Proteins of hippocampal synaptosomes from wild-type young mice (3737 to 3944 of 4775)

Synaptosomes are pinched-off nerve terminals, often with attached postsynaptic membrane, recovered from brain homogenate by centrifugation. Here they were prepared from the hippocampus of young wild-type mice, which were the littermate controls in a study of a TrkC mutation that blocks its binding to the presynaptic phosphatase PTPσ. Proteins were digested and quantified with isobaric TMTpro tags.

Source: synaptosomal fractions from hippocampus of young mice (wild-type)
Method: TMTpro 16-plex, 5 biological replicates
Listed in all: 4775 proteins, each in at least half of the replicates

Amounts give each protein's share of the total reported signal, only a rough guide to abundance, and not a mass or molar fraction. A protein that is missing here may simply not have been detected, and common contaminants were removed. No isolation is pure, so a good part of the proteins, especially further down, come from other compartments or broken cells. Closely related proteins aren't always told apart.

| rank | symbol | name | share (ppm) |
| --- | --- | --- | --- |
| 3737 | Uqcrq | Cytochrome b-c1 complex subunit 8 | 20 |
| 3738 | Jak1 | Tyrosine-protein kinase JAK1 | 20 |
| 3739 | Eif2b5 | Translation initiation factor eIF2B subunit epsilon | 20 |
| 3740 | Pnpla7 | Patatin-like phospholipase domain-containing protein 7 | 19 |
| 3741 | Eif2a | Eukaryotic translation initiation factor 2A | 19 |
| 3742 | Stx5 | Syntaxin-5 | 19 |
| 3743 | Gabra4 | Gamma-aminobutyric acid receptor subunit alpha-4 | 19 |
| 3744 | Arhgef28 | Rho guanine nucleotide exchange factor 28 | 19 |
| 3745 | Pde12 | 2',5'-phosphodiesterase 12 | 19 |
| 3746 | H2ac20 | Histone H2A type 2-C | 19 |
| 3747 | Mtfmt | Methionyl-tRNA formyltransferase, mitochondrial | 19 |
| 3748 | Cntnap4 | Contactin-associated protein-like 4 | 19 |
| 3749 | Maco1 | Macoilin | 19 |
| 3750 | Hm13 | Signal peptide peptidase | 19 |
| 3751 | Ddr1 | Epithelial discoidin domain-containing receptor 1 | 19 |
| 3752 | Ralgapa2 | Ral GTPase-activating protein subunit alpha-2 | 19 |
| 3753 | Fut8 | Alpha-(1,6)-fucosyltransferase | 19 |
| 3754 | Gabrd | Gamma-aminobutyric acid receptor subunit delta | 19 |
| 3755 | Rimoc1 | RAB7A-interacting MON1-CCZ1 complex subunit 1 | 19 |
| 3756 | Gsg1l | Germ cell-specific gene 1-like protein | 19 |
| 3757 | Nudcd3 | NudC domain-containing protein 3 | 19 |
| 3758 | Snx13 | Sorting nexin-13 | 19 |
| 3759 | Cars2 | Probable cysteine--tRNA ligase, mitochondrial | 19 |
| 3760 | Tpd52l1 | Tumor protein D53 | 19 |
| 3761 | Lmnb1 | Lamin-B1 | 19 |
| 3762 | Ythdc2 | 3'-5' RNA helicase YTHDC2 | 19 |
| 3763 | Pafah1b3 | Platelet-activating factor acetylhydrolase IB subunit alpha1 | 19 |
| 3764 | Creg2 | Protein CREG2 | 19 |
| 3765 | Kctd3 | BTB/POZ domain-containing protein KCTD3 | 19 |
| 3766 | Slc25a40 | Mitochondrial glutathione transporter SLC25A40 | 19 |
| 3767 | Tmem19 | Transmembrane protein 19 | 19 |
| 3768 | Dpy19l3 | Protein C-mannosyl-transferase DPY19L3 | 18 |
| 3769 | Gpr17 | Uracil nucleotide/cysteinyl leukotriene receptor | 18 |
| 3770 | Rps6kb1 | Ribosomal protein S6 kinase beta-1 | 18 |
| 3771 | Tmem245 | Transmembrane protein 245 | 18 |
| 3772 | Rnf150 | RING finger protein 150 | 18 |
| 3773 | Mrtfb | Myocardin-related transcription factor B | 18 |
| 3774 | Jam2 | Junctional adhesion molecule B | 18 |
| 3775 | Rnf20 | E3 ubiquitin-protein ligase BRE1A | 18 |
| 3776 | Pacsin3 | Protein kinase C and casein kinase II substrate protein 3 | 18 |
| 3777 | Praf2 | PRA1 family protein 2 | 18 |
| 3778 | B3galt6 | Beta-1,3-galactosyltransferase 6 | 18 |
| 3779 | Nt5e | 5'-nucleotidase | 18 |
| 3780 | Elmo1 | Engulfment and cell motility protein 1 | 18 |
| 3781 | Zfyve28 | Lateral signaling target protein 2 homolog | 18 |
| 3782 | Zer1 | Protein zer-1 homolog | 18 |
| 3783 | Gale | UDP-glucose 4-epimerase | 18 |
| 3784 | Prkg2 | cGMP-dependent protein kinase 2 | 18 |
| 3785 | Gng4 | Guanine nucleotide-binding protein G(I)/G(S)/G(O) subunit gamma-4 | 18 |
| 3786 | Fga | Fibrinogen alpha chain | 18 |
| 3787 | Rims3 | Regulating synaptic membrane exocytosis protein 3 | 18 |
| 3788 | Sppl2a | Signal peptide peptidase-like 2A | 18 |
| 3789 | Mtcl1 | Microtubule cross-linking factor 1 | 18 |
| 3790 | Timm21 | Mitochondrial import inner membrane translocase subunit Tim21 | 18 |
| 3791 | Mfsd6 | Major facilitator superfamily domain-containing protein 6 | 18 |
| 3792 | Cnnm4 | Metal transporter CNNM4 | 18 |
| 3793 | Cnot10 | CCR4-NOT transcription complex subunit 10 | 18 |
| 3794 | Ctdp1 | RNA polymerase II subunit A C-terminal domain phosphatase | 18 |
| 3795 | Vldlr | Very low-density lipoprotein receptor | 18 |
| 3796 | Cdh20 | Cadherin-20 | 18 |
| 3797 | Rps12 | Small ribosomal subunit protein eS12 | 18 |
| 3798 | Kcnd1 | A-type voltage-gated potassium channel KCND1 | 18 |
| 3799 | Etnk1 | Ethanolamine kinase 1 | 18 |
| 3800 | Myof | Myoferlin | 18 |
| 3801 | Extl3 | Exostosin-like 3 | 18 |
| 3802 | Itga5 | Integrin alpha-5 | 18 |
| 3803 | Alg1 | Chitobiosyldiphosphodolichol beta-mannosyltransferase | 18 |
| 3804 | Eif3m | Eukaryotic translation initiation factor 3 subunit M | 18 |
| 3805 | Pten | Phosphatidylinositol 3,4,5-trisphosphate 3-phosphatase and dual-specificity protein phosphatase PTEN | 18 |
| 3806 | Csnk1g3/Csnk1g1 | Casein kinase I isoform gamma-3 | 18 |
| 3807 | Msi1 | RNA-binding protein Musashi homolog 1 | 18 |
| 3808 | Tomm6 | Mitochondrial import receptor subunit TOM6 homolog | 18 |
| 3809 | Rpl29 | Large ribosomal subunit protein eL29 | 18 |
| 3810 | Fam120c | Constitutive coactivator of PPAR-gamma-like protein 2 | 18 |
| 3811 | Ark2n | Protein ARK2N | 18 |
| 3812 | Kyat1 | Kynurenine--oxoglutarate transaminase 1 | 18 |
| 3813 | Plbd2 | Putative phospholipase B-like 2 | 18 |
| 3814 | Kyat3 | Kynurenine--oxoglutarate transaminase 3 | 18 |
| 3815 | Slc29a2 | Equilibrative nucleoside transporter 2 | 18 |
| 3816 | Abca7/Abca1 | ATP-binding cassette sub-family A member 7 | 18 |
| 3817 | Polr2b | DNA-directed RNA polymerase II subunit RPB2 | 18 |
| 3818 | Maneal | Glycoprotein endo-alpha-1,2-mannosidase-like protein | 18 |
| 3819 | Setd3 | Actin-histidine N-methyltransferase | 18 |
| 3820 | Hmbs | Porphobilinogen deaminase | 18 |
| 3821 | Man2b1 | Lysosomal alpha-mannosidase | 18 |
| 3822 | Slc25a35 | Solute carrier family 25 member 35 | 18 |
| 3823 | Sidt1 | SID1 transmembrane family member 1 | 18 |
| 3824 | Nsg1 | Neuronal vesicle trafficking-associated protein 1 | 18 |
| 3825 | Cd82 | CD82 antigen | 18 |
| 3826 | Gnpda1 | Glucosamine-6-phosphate deaminase 1 | 18 |
| 3827 | Neu1 | Sialidase-1 | 18 |
| 3828 | Gmppa | Mannose-1-phosphate guanylyltransferase regulatory subunit alpha | 18 |
| 3829 | Aimp1 | Aminoacyl tRNA synthase complex-interacting multifunctional protein 1 | 17 |
| 3830 | Asphd1 | Aspartate beta-hydroxylase domain-containing protein 1 | 17 |
| 3831 | Gyg1 | Glycogenin-1 | 17 |
| 3832 | Htatsf1 | 17S U2 SnRNP complex component HTATSF1 | 17 |
| 3833 | Ston2 | Stonin-2 | 17 |
| 3834 | Hbs1l | HBS1-like protein | 17 |
| 3835 | Morn4 | MORN repeat-containing protein 4 | 17 |
| 3836 | Pycr3 | Pyrroline-5-carboxylate reductase 3 | 17 |
| 3837 | Wdr45b | WD repeat domain phosphoinositide-interacting protein 3 | 17 |
| 3838 | Kcnn2/Kcnn3 | Small conductance calcium-activated potassium channel protein 2 | 17 |
| 3839 | Nt5c3b | 7-methylguanosine phosphate-specific 5'-nucleotidase | 17 |
| 3840 | Crkl | Crk-like protein | 17 |
| 3841 | Raf1 | RAF proto-oncogene serine/threonine-protein kinase | 17 |
| 3842 | Slc25a24 | Mitochondrial adenyl nucleotide antiporter SLC25A24 | 17 |
| 3843 | Tesc | Calcineurin B homologous protein 3 | 17 |
| 3844 | Fntb | Protein farnesyltransferase subunit beta | 17 |
| 3845 | Tpm1 | Tropomyosin alpha-1 chain | 17 |
| 3846 | Tceal5/Tceal3 | Transcription elongation factor A protein-like 5 | 17 |
| 3847 | Mlst8 | Target of rapamycin complex subunit LST8 | 17 |
| 3848 | Inpp5e | Phosphatidylinositol polyphosphate 5-phosphatase type IV | 17 |
| 3849 | Washc1 | WASH complex subunit 1 | 17 |
| 3850 | Oscp1 | Protein OSCP1 | 17 |
| 3851 | Wwc2 | Protein WWC2 | 17 |
| 3852 | Uros | Uroporphyrinogen-III synthase | 17 |
| 3853 | Rabep2 | Rab GTPase-binding effector protein 2 | 17 |
| 3854 | Sema4b | Semaphorin-4B | 17 |
| 3855 | Deptor | DEP domain-containing mTOR-interacting protein | 17 |
| 3856 | Mgrn1 | E3 ubiquitin-protein ligase MGRN1 | 17 |
| 3857 | Ppp1r16a | Protein phosphatase 1 regulatory subunit 16A | 17 |
| 3858 | Map3k13 | Mitogen-activated protein kinase kinase kinase 13 | 17 |
| 3859 | Derl1 | Derlin-1 | 17 |
| 3860 | Dact3 | Dapper homolog 3 | 17 |
| 3861 | Lmbrd1 | Lysosomal cobalamin transport escort protein LMBD1 | 17 |
| 3862 | Clic6 | Chloride intracellular channel protein 6 | 17 |
| 3863 | Sec61a2 | Protein transport protein Sec61 subunit alpha isoform 2 | 17 |
| 3864 | Fat4 | Protocadherin Fat 4 | 17 |
| 3865 | Ufd1 | Ubiquitin recognition factor in ER-associated degradation protein 1 | 17 |
| 3866 | Fndc3a | Fibronectin type-III domain-containing protein 3A | 17 |
| 3867 | Zc3h15 | Zinc finger CCCH domain-containing protein 15 | 17 |
| 3868 | Plekhb1 | Pleckstrin homology domain-containing family B member 1 | 17 |
| 3869 | Dnajc27 | DnaJ homolog subfamily C member 27 | 17 |
| 3870 | Snap29 | Synaptosomal-associated protein 29 | 17 |
| 3871 | Ppip5k1/Ppip5k2 | Inositol hexakisphosphate and diphosphoinositol-pentakisphosphate kinase 1 | 17 |
| 3872 | Smc3 | Structural maintenance of chromosomes protein 3 | 16 |
| 3873 | Mfsd4a | Major facilitator superfamily domain-containing protein 4A | 16 |
| 3874 | Bpgm | Bisphosphoglycerate mutase | 16 |
| 3875 | Rapgefl1 | Rap guanine nucleotide exchange factor-like 1 | 16 |
| 3876 | Fig4 | Polyphosphoinositide phosphatase | 16 |
| 3877 | Sorcs1 | VPS10 domain-containing receptor SorCS1 | 16 |
| 3878 | Nt5c | 5'(3')-deoxyribonucleotidase, cytosolic type | 16 |
| 3879 | Rplp1 | Large ribosomal subunit protein P1 | 16 |
| 3880 | Znfx1 | NFX1-type zinc finger-containing protein 1 | 16 |
| 3881 | Paqr9 | Membrane progesterone receptor epsilon | 16 |
| 3882 | Coq8b | Atypical kinase COQ8B, mitochondrial | 16 |
| 3883 | Ubfd1 | Ubiquitin domain-containing protein UBFD1 | 16 |
| 3884 | Dhrs13 | Dehydrogenase/reductase SDR family member 13 | 16 |
| 3885 | Retreg3 | Reticulophagy regulator 3 | 16 |
| 3886 | Edil3 | EGF-like repeat and discoidin I-like domain-containing protein 3 | 16 |
| 3887 | P2ry12 | P2Y purinoceptor 12 | 16 |
| 3888 | Tpcn1 | Two pore calcium channel protein 1 | 16 |
| 3889 | Krit1 | Krev interaction trapped protein 1 | 16 |
| 3890 | Lgmn | Legumain | 16 |
| 3891 | Glipr2 | Golgi-associated plant pathogenesis-related protein 1 | 16 |
| 3892 | Spata2l | Spermatogenesis-associated protein 2-like protein | 16 |
| 3893 | Lipt2 | Octanoyl-[acyl-carrier-protein]:protein N-octanoyltransferase LIPT2, mitochondrial | 16 |
| 3894 | Nkiras2 | NF-kappa-B inhibitor-interacting Ras-like protein 2 | 16 |
| 3895 | Ascc3 | Activating signal cointegrator 1 complex subunit 3 | 16 |
| 3896 | Hivep2 | Transcription factor HIVEP2 | 16 |
| 3897 | Abcf3 | ATP-binding cassette sub-family F member 3 | 16 |
| 3898 | Tlk2/Rps6ka2 | Serine/threonine-protein kinase tousled-like 2 | 16 |
| 3899 | Klhl22 | Kelch-like protein 22 | 16 |
| 3900 | Nudt2 | Bis(5'-nucleosyl)-tetraphosphatase [asymmetrical] | 16 |
| 3901 | Flnb/Flna | Filamin-B | 16 |
| 3902 | Mettl13 | eEF1A lysine and N-terminal methyltransferase | 16 |
| 3903 | Rbm12 | RNA-binding protein 12 | 16 |
| 3904 | Kptn | KICSTOR complex protein kaptin | 16 |
| 3905 | Cops8 | COP9 signalosome complex subunit 8 | 16 |
| 3906 | Cybc1 | Cytochrome b-245 chaperone 1 | 16 |
| 3907 | Tnks | Poly [ADP-ribose] polymerase tankyrase-1 | 16 |
| 3908 | Aarsd1 | Alanyl-tRNA editing protein Aarsd1 | 16 |
| 3909 | Sncg | Gamma-synuclein | 16 |
| 3910 | Nqo2 | Ribosyldihydronicotinamide dehydrogenase [quinone] | 16 |
| 3911 | Spire2 | Protein spire homolog 2 | 16 |
| 3912 | Ubtf | Nucleolar transcription factor 1 | 16 |
| 3913 | Mobp | Myelin-associated oligodendrocyte basic protein | 16 |
| 3914 | Mrpl28 | Large ribosomal subunit protein bL28m | 16 |
| 3915 | Ntng2 | Netrin-G2 | 16 |
| 3916 | Ctif | CBP80/20-dependent translation initiation factor | 16 |
| 3917 | Mto1 | 5-taurinomethyluridine-[tRNA] synthase subunit MTO1, mitochondrial | 16 |
| 3918 | Sash1 | SAM and SH3 domain-containing protein 1 | 16 |
| 3919 | Mrps31 | Small ribosomal subunit protein mS31 | 16 |
| 3920 | Wdr26 | WD repeat-containing protein 26 | 16 |
| 3921 | Degs1 | Sphingolipid delta(4)-desaturase DES1 | 16 |
| 3922 | Anapc1 | Anaphase-promoting complex subunit 1 | 16 |
| 3923 | Stox2 | Storkhead-box protein 2 | 16 |
| 3924 | Rgma | Repulsive guidance molecule A | 16 |
| 3925 | Babam1 | BRISC and BRCA1-A complex member 1 | 15 |
| 3926 | Gsdme | Gasdermin-E | 15 |
| 3927 | Uevld | Ubiquitin-conjugating enzyme E2 variant 3 | 15 |
| 3928 | Cobl | Protein cordon-bleu | 15 |
| 3929 | Hdgfl3 | Hepatoma-derived growth factor-related protein 3 | 15 |
| 3930 | Matn4 | Matrilin-4 | 15 |
| 3931 | Dusp23 | Dual specificity protein phosphatase 23 | 15 |
| 3932 | Abi3 | ABI gene family member 3 | 15 |
| 3933 | Neto1 | Neuropilin and tolloid-like protein 1 | 15 |
| 3934 | Gypc/Cntnap2 | Glycophorin-C | 15 |
| 3935 | Gtf3c1 | General transcription factor 3C polypeptide 1 | 15 |
| 3936 | Fbxo21 | F-box only protein 21 | 15 |
| 3937 | Uap1 | UDP-N-acetylhexosamine pyrophosphorylase | 15 |
| 3938 | Pla2g6 | 85/88 kDa calcium-independent phospholipase A2 | 15 |
| 3939 | Kcnh1 | Voltage-gated delayed rectifier potassium channel KCNH1 | 15 |
| 3940 | Spred2 | Sprouty-related, EVH1 domain-containing protein 2 | 15 |
| 3941 | Tbc1d8b | TBC1 domain family member 8B | 15 |
| 3942 | Tmod3 | Tropomodulin-3 | 15 |
| 3943 | Tpm4 | Tropomyosin alpha-4 chain | 15 |
| 3944 | Ranbp2 | E3 SUMO-protein ligase RanBP2 | 15 |